## Solanum lycopersicum LeGAD2 – Glutamate decarboxylase [B1Q3F1]

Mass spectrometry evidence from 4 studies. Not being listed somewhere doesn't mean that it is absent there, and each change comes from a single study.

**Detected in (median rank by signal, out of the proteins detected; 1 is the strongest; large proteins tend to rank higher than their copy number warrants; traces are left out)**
* xylem sap	rank 93 of 300 (1 study)
* stamen	rank 270 of 2100 (1 study)
* leaf	rank 280 of 2100 (1 study)
* xylem sap (Solanum lycopersicum with Fusarium oxysporum)	rank 230 of 360 (1 study)

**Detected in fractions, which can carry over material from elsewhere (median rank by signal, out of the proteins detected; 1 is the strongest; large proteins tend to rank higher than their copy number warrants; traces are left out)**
* phloem exudate	rank 68 of 1900 (1 study)